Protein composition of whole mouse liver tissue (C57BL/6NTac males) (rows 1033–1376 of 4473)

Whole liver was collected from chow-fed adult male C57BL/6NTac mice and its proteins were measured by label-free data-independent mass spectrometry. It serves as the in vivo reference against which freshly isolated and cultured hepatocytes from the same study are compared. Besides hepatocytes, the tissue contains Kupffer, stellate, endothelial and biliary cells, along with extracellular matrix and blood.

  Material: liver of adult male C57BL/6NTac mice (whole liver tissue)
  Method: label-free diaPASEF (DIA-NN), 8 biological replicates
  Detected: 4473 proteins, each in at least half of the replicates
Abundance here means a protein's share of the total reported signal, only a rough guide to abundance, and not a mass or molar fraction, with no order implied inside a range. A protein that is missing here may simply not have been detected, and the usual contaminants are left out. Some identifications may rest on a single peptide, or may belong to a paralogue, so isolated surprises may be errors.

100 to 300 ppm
Gene	Description
Abat	4-aminobutyrate aminotransferase, mitochondrial
Acadvl	Very long-chain specific acyl-CoA dehydrogenase, mitochondrial
Acly	ATP-citrate synthase
Afdn	Afadin
Aga	N(4)-(beta-N-acetylglucosaminyl)-L-asparaginase
Akap8	A-kinase anchor protein 8
Akr1c13	Aldo-keto reductase family 1 member C13
Anpep	Aminopeptidase N
Api5	Apoptosis inhibitor 5
Apoc1	Apolipoprotein C-I
Apoc2	Apolipoprotein C-II
Apoc4	Apolipoprotein C-IV
Apof	Apolipoprotein F
Arf3/Arf1	ADP-ribosylation factor 3
Arhgdia	Rho GDP-dissociation inhibitor 1
Asah1	Acid ceramidase
Atg2a	Autophagy-related protein 2 homolog A
Atp5f1c	ATP synthase F(1) complex subunit gamma, mitochondrial
Atrx	Transcriptional regulator ATRX
Aven	Cell death regulator Aven
Bag1	BAG family molecular chaperone regulator 1
Bag4	BAG family molecular chaperone regulator 4
Bcap31	B-cell receptor-associated protein 31
Bcl2l13	Bcl-2-like protein 13
Bloc1s3	Biogenesis of lysosome-related organelles complex 1 subunit 3
Bnip1	Vesicle transport protein SEC20
Bphl	Serine hydrolase BPHL
Bsdc1	BSD domain-containing protein 1
Casp7	Caspase-7
Cavin2	Caveolae-associated protein 2
Ccdc47	PAT complex subunit CCDC47
Ccs	Copper chaperone for superoxide dismutase
Cd36	Platelet glycoprotein 4
Cd47	Leukocyte surface antigen CD47
Cdc42ep1	Cdc42 effector protein 1
Cdh13	Cadherin-13
Cdkn1b	Cyclin-dependent kinase inhibitor 1B
Cebpb	CCAAT/enhancer-binding protein beta
Cgnl1	Cingulin-like protein 1
Chmp1a	Charged multivesicular body protein 1a
Ciao2b	Cytosolic iron-sulfur assembly component 2B
Ckap4	Cytoskeleton-associated protein 4
Ckb	Creatine kinase B-type
Ckm	Creatine kinase M-type
Clec4g	C-type lectin domain family 4 member G
Clip1	CAP-Gly domain-containing linker protein 1
Clpx	ATP-dependent clpX-like chaperone, mitochondrial
Cnpy4	Protein canopy homolog 4
COA4	Cytochrome c oxidase assembly factor 4 homolog, mitochondrial
Col4a2	Collagen alpha-2(IV) chain
Commd9	COMM domain-containing protein 9
Cpne3	Copine-3
Cpped1	Serine/threonine-protein phosphatase CPPED1
Cpsf6	Cleavage and polyadenylation specificity factor subunit 6
Cpt2	Carnitine O-palmitoyltransferase 2, mitochondrial
Crkl	Crk-like protein
Cs	Citrate synthase, mitochondrial
Csad	Cysteine sulfinic acid decarboxylase
Csrp3	Cysteine and glycine-rich protein 3
Ctnnd1	Catenin delta-1
Cyb5r3	NADH-cytochrome b5 reductase 3
Cyp1a2	Cytochrome P450 1A2
Cyp2c37/Cyp2c54/Cyp2c50	Cytochrome P450 2C37
Cyp3a11	Cytochrome P450 3A11
Dag1	Dystroglycan 1
Ddx17	Probable ATP-dependent RNA helicase DDX17
Ddx5	Probable ATP-dependent RNA helicase DDX5
Dhfr	Dihydrofolate reductase
Dlg1	Disks large homolog 1
Dnaja3	DnaJ homolog subfamily A member 3, mitochondrial
Dnajb12	DnaJ homolog subfamily B member 12
Dnajb6/Dnajb2	DnaJ homolog subfamily B member 6
Dnpep	Aspartyl aminopeptidase
Dohh	Deoxyhypusine hydroxylase
Dpys	Dihydropyrimidinase
Dsc2	Desmocollin-2
Dstn	Destrin
Eci2	Enoyl-CoA delta isomerase 2
Eef1g	Elongation factor 1-gamma
Ehd3	EH domain-containing protein 3
Eif2a	Eukaryotic translation initiation factor 2A
Eif2b4	Translation initiation factor eIF2B subunit delta
Eif3c	Eukaryotic translation initiation factor 3 subunit C
Eif3g	Eukaryotic translation initiation factor 3 subunit G
Eng	Endoglin
Epb41l2	Band 4.1-like protein 2
Eps15l1	Epidermal growth factor receptor substrate 15-like 1
Esd	S-formylglutathione hydrolase
Fahd1	Oxaloacetate tautomerase FAHD1, mitochondrial
Fam114a2	Protein FAM114A2
Fam234a	Protein FAM234A
Fdps	Farnesyl pyrophosphate synthase
Fgb	Fibrinogen beta chain
Fhod1	FH1/FH2 domain-containing protein 1
Gaa	Lysosomal alpha-glucosidase
Galm	Galactose mutarotase
Gatc	Glutamyl-tRNA(Gln) amidotransferase subunit C, mitochondrial
Gatd3	Glutamine amidotransferase-like class 1 domain-containing protein 3, mitochondrial
Gbe1	1,4-alpha-glucan-branching enzyme
Gcc1	GRIP and coiled-coil domain-containing protein 1
Gcc2	GRIP and coiled-coil domain-containing protein 2
Gdi2	Rab GDP dissociation inhibitor beta
Ggact	Gamma-glutamylaminecyclotransferase
Ghr	Growth hormone receptor
Gls2	Glutaminase liver isoform, mitochondrial
Gng2	Guanine nucleotide-binding protein G(I)/G(S)/G(O) subunit gamma-2
Golga4	Golgin subfamily A member 4
Golim4	Golgi integral membrane protein 4
Grcc10	Protein C10
Gspt1	Eukaryotic peptide chain release factor GTP-binding subunit ERF3A
Gstm2	Glutathione S-transferase Mu 2
H1-3	Histone H1.3
Hal	Histidine ammonia-lyase
Hbb-b2	Hemoglobin subunit beta-2
Hcls1	Hematopoietic lineage cell-specific protein
Hgs	Hepatocyte growth factor-regulated tyrosine kinase substrate
Hibch	3-hydroxyisobutyryl-CoA hydrolase, mitochondrial
Hmcn1	Hemicentin-1
Hmgcl	Hydroxymethylglutaryl-CoA lyase, mitochondrial
Hnrnpa1	Heterogeneous nuclear ribonucleoprotein A1
Hnrnpm	Heterogeneous nuclear ribonucleoprotein M
Hoga1	4-hydroxy-2-oxoglutarate aldolase, mitochondrial
Hrg	Histidine-rich glycoprotein
Hsd11b1	11-beta-hydroxysteroid dehydrogenase 1
Hspb1	Heat shock protein beta-1
Igf2r	Cation-independent mannose-6-phosphate receptor
Igfbp4	Insulin-like growth factor-binding protein 4
Ivd	Isovaleryl-CoA dehydrogenase, mitochondrial
Iws1	Protein IWS1 homolog
Klc1/Klc2/Klc4	Kinesin light chain 1
Klc4	Kinesin light chain 4
Kpna2	Importin subunit alpha-1
Kpnb1	Importin subunit beta-1
Lifr	Leukemia inhibitory factor receptor
Lyar	Cell growth-regulating nucleolar protein
Lypla1	Acyl-protein thioesterase 1
Lypla2	Acyl-protein thioesterase 2
Lyrm7	Complex III assembly factor LYRM7
Lztfl1	Leucine zipper transcription factor-like protein 1
Mbnl1	Muscleblind-like protein 1
Mdp1	Magnesium-dependent phosphatase 1
Mecp2	Methyl-CpG-binding protein 2
Mettl26	Methyltransferase-like 26
Mfap1a/Mfap1b	Microfibrillar-associated protein 1A
Mlec	Malectin
Mrpl49	Large ribosomal subunit protein mL49
Msrb1	Methionine-R-sulfoxide reductase B1
Mtco2	Cytochrome c oxidase subunit 2
Mtres1	Mitochondrial transcription rescue factor 1
Mtus1	Microtubule-associated tumor suppressor 1 homolog
Ndufb4	NADH dehydrogenase [ubiquinone] 1 beta subcomplex subunit 4
Ndufs1	NADH-ubiquinone oxidoreductase 75 kDa subunit, mitochondrial
Nhlrc3	NHL repeat-containing protein 3
Nhp2	H/ACA ribonucleoprotein complex subunit 2
Nhsl3	NHS-like protein 3
Nipsnap1	Protein NipSnap homolog 1
Npc1	NPC intracellular cholesterol transporter 1
Nqo2	Ribosyldihydronicotinamide dehydrogenase [quinone]
Nudcd2	NudC domain-containing protein 2
Nup43	Nucleoporin Nup43
Nup50	Nuclear pore complex protein Nup50
Nup98	Nuclear pore complex protein Nup98-Nup96
Ociad1	OCIA domain-containing protein 1
Optn	Optineurin
Orm1	Alpha-1-acid glycoprotein 1
P10404	MLV-related proviral Env polyprotein
Pabpn1	Polyadenylate-binding protein 2
Pafah1b3	Platelet-activating factor acetylhydrolase IB subunit alpha1
Pag1	Phosphoprotein associated with glycosphingolipid-enriched microdomains 1
Paics	Bifunctional phosphoribosylaminoimidazole carboxylase/phosphoribosylaminoimidazole succinocarboxamide synthetase
Pbld1	Phenazine biosynthesis-like domain-containing protein 1
Pcbp2	Poly(rC)-binding protein 2
Pccb	Propionyl-CoA carboxylase beta chain, mitochondrial
Pck1	Phosphoenolpyruvate carboxykinase, cytosolic [GTP]
Pcmt1	Protein-L-isoaspartate(D-aspartate) O-methyltransferase
Pdhb	Pyruvate dehydrogenase E1 component subunit beta, mitochondrial
Pdzk1	Na(+)/H(+) exchange regulatory cofactor NHE-RF3
Pef1	Peflin
Pfdn5	Prefoldin subunit 5
Pgcka1	PDCD10 and GCKIII kinases-associated protein 1
Phax	Phosphorylated adapter RNA export protein
Phb2	Prohibitin-2
Phyh	Phytanoyl-CoA dioxygenase, peroxisomal
Pipox	Peroxisomal sarcosine oxidase
Pklr	Pyruvate kinase PKLR
Plec	Plectin
Pnkd	Probable thioesterase PNKD
Pnn	Pinin
Polr2j	DNA-directed RNA polymerase II subunit RPB11
Por	NADPH--cytochrome P450 reductase
Ppfibp2	Liprin-beta-2
Ppp1r12b/Ppp1r12a	Protein phosphatase 1 regulatory subunit 12B
Ppp1r12c	Protein phosphatase 1 regulatory subunit 12C
Ppp1r9b	Neurabin-2
Pqbp1	Polyglutamine-binding protein 1
Prpf40a	Pre-mRNA-processing factor 40 homolog A
Pts	6-pyruvoyl tetrahydrobiopterin synthase
Pvalb	Parvalbumin alpha
Q91Z58	Uncharacterized protein C6orf132 homolog
Q9CYS6	Uncharacterized protein C2orf72 homolog
Qki	KH domain-containing RNA-binding protein QKI
Rab7a	Ras-related protein Rab-7a
Rabep1	Rab GTPase-binding effector protein 1
Rabep2	Rab GTPase-binding effector protein 2
Rabif	Guanine nucleotide exchange factor MSS4
Rangap1	Ran GTPase-activating protein 1
Rbm14	RNA-binding protein 14
Rdx	Radixin
Reps2	RalBP1-associated Eps domain-containing protein 2
Rexo2	Oligoribonuclease, mitochondrial
Rilp	Rab-interacting lysosomal protein
Rnf114	E3 ubiquitin-protein ligase RNF114
Rnf126	E3 ubiquitin-protein ligase RNF126
Rnf25	E3 ubiquitin-protein ligase RNF25
Rpl11	Large ribosomal subunit protein uL5
Rpl13	Large ribosomal subunit protein eL13
Rpl24	Large ribosomal subunit protein eL24
Rpl29	Large ribosomal subunit protein eL29
Rpl5	Large ribosomal subunit protein uL18
Rpl9	Large ribosomal subunit protein uL6
Rplp0	Large ribosomal subunit protein uL10
Rps10	Small ribosomal subunit protein eS10
Rps3	Small ribosomal subunit protein uS3
Rps9	Small ribosomal subunit protein uS4
Rtn4	Reticulon-4
Sars1	Serine--tRNA ligase, cytoplasmic
Scarb1	Scavenger receptor class B member 1
Sdc4	Syndecan-4
Sdf2l1	Stromal cell-derived factor 2-like protein 1
Sec16b	Protein transport protein Sec16B
Sec61g	Protein transport protein Sec61 subunit gamma
Sephs1	Selenide, water dikinase 1
Sf3a3	Splicing factor 3A subunit 3
Sf3b5	Splicing factor 3B subunit 5
Shmt1	Serine hydroxymethyltransferase, cytosolic
Slc22a27	Solute carrier family 22 member 27
Slc38a3	Sodium-coupled neutral amino acid transporter 3
Slc7a6os	Probable RNA polymerase II nuclear localization protein SLC7A6OS
Snd1	Staphylococcal nuclease domain-containing protein 1
Snrpc	U1 small nuclear ribonucleoprotein C
Sod3	Extracellular superoxide dismutase [Cu-Zn]
Sparc	SPARC
Srsf10	Serine/arginine-rich splicing factor 10
Ssu72	RNA polymerase II subunit A C-terminal domain phosphatase SSU72
Stam2	Signal transducing adapter molecule 2
Stx16	Syntaxin-16
Sumf2	Inactive C-alpha-formylglycine-generating enzyme 2
Swi5	DNA repair protein SWI5 homolog
Szrd1	SUZ RNA-binding domain-containing
Tcof1	Treacle protein
Tdrp	Testis development-related protein
Tecr	Very-long-chain enoyl-CoA reductase
Timm44	Mitochondrial import inner membrane translocase subunit TIM44
Tkt	Transketolase
Tmed5	Transmembrane emp24 domain-containing protein 5
Tmem109	Voltage-gated monoatomic cation channel TMEM109
Tmt1b	Thiol S-methyltransferase TMT1B
Tom1l2	TOM1-like protein 2
Tomm6	Mitochondrial import receptor subunit TOM6 homolog
Tor1aip2	Torsin-1A-interacting protein 2
Tpd52l1	Tumor protein D53
Tpm2	Tropomyosin beta chain
Tpp1	Tripeptidyl-peptidase 1
Tpp2	Tripeptidyl-peptidase 2
Treml1	Trem-like transcript 1 protein
Txndc15	Thioredoxin domain-containing protein 15
Ube2g1	Ubiquitin-conjugating enzyme E2 G1
Ube2h	Ubiquitin-conjugating enzyme E2 H
Ugp2	UTP--glucose-1-phosphate uridylyltransferase
Uso1	General vesicular transport factor p115
Vdac3	Non-selective voltage-gated ion channel VDAC3
Xdh	Xanthine dehydrogenase/oxidase
Zc3h18	Zinc finger CCCH domain-containing protein 18
Zc3h4	Zinc finger CCCH domain-containing protein 4
Zfand6	AN1-type zinc finger protein 6
Znrf2	E3 ubiquitin-protein ligase ZNRF2

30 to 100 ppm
Gene name	Protein
Acsl5	Long-chain-fatty-acid--CoA ligase 5
Acss2	Acetyl-coenzyme A synthetase, cytoplasmic
Aldh5a1	Succinate-semialdehyde dehydrogenase, mitochondrial
Anxa3	Annexin A3
Asrgl1	Isoaspartyl peptidase/L-asparaginase
Atp5if1	ATPase inhibitor, mitochondrial
Bcas2	Pre-mRNA-splicing factor SPF27
Bri3bp	BRI3-binding protein
Camp	Cathelicidin antimicrobial peptide
Capza2	F-actin-capping protein subunit alpha-2
Ccdc12	Coiled-coil domain-containing protein 12
Cd2bp2	CD2 antigen cytoplasmic tail-binding protein 2
Cd68	Macrosialin
Cherp	Calcium homeostasis endoplasmic reticulum protein
Clmn	Calmin
Cndp2	Cytosolic non-specific dipeptidase
Coasy	Bifunctional coenzyme A synthase
Coq7	NADPH-dependent 3-demethoxyubiquinone 3-hydroxylase, mitochondrial
Cyp2a5	Cytochrome P450 2A5
Dffa	DNA fragmentation factor subunit alpha
Eif1a/Eif1ax	Eukaryotic translation initiation factor 1A
Emc10	ER membrane protein complex subunit 10
Epb41	Protein 4.1
Eps15	Epidermal growth factor receptor substrate 15
Eps8l2	Epidermal growth factor receptor kinase substrate 8-like protein 2
F11r	Junctional adhesion molecule A
Gigyf2	GRB10-interacting GYF protein 2
Gpalpp1	GPALPP motifs-containing protein 1
Gstt1	Glutathione S-transferase theta-1
Hp1bp3	Heterochromatin protein 1-binding protein 3
Hsd17b13	17-beta-hydroxysteroid dehydrogenase 13
Hsd17b4	Peroxisomal multifunctional enzyme type 2
Itm2b	Integral membrane protein 2B
Klc2/Klc4	Kinesin light chain 2
Kynu	Kynureninase
Lactb2	Endoribonuclease LACTB2
Large1	Xylosyl- and glucuronyltransferase LARGE1
Lgals3bp	Galectin-3-binding protein
Lin7a	Protein lin-7 homolog A
Mcrip1	Mapk-regulated corepressor-interacting protein 1
Mrpl54	Large ribosomal subunit protein mL54
Mrps7	Small ribosomal subunit protein uS7m
Ndufa10	NADH dehydrogenase [ubiquinone] 1 alpha subcomplex subunit 10, mitochondrial
Ndufb3	NADH dehydrogenase [ubiquinone] 1 beta subcomplex subunit 3
Nucks1	Nuclear ubiquitous casein and cyclin-dependent kinase substrate 1
Pakap	PALM2-AKAP2 fusion protein
Pnp	Purine nucleoside phosphorylase
Pomp	Proteasome maturation protein
Pon3	Serum paraoxonase/lactonase 3
Ppp6r3	Serine/threonine-protein phosphatase 6 regulatory subunit 3
Q8C3W1	Uncharacterized protein C1orf198 homolog
Rps27/Rps27l	Small ribosomal subunit protein eS27
Sirpa	Tyrosine-protein phosphatase non-receptor type substrate 1
Slco1b2	Solute carrier organic anion transporter family member 1B2
Snrpa1	U2 small nuclear ribonucleoprotein A'
Snx5	Sorting nexin-5
Sp100	Nuclear autoantigen Sp-100
Ssb	Lupus La protein homolog
Ssr4	Translocon-associated protein subunit delta
Stmn1	Stathmin
Tgm2	Protein-glutamine gamma-glutamyltransferase 2
Ttc32	Tetratricopeptide repeat protein 32
Ttc38	Tetratricopeptide repeat protein 38
Ttpa	Alpha-tocopherol transfer protein
Ube2a	Ubiquitin-conjugating enzyme E2 A
Vmac	Vimentin-type intermediate filament-associated coiled-coil protein
Ythdf3	YTH domain-containing family protein 3
Zc3h11a	Zinc finger CCCH domain-containing protein 11A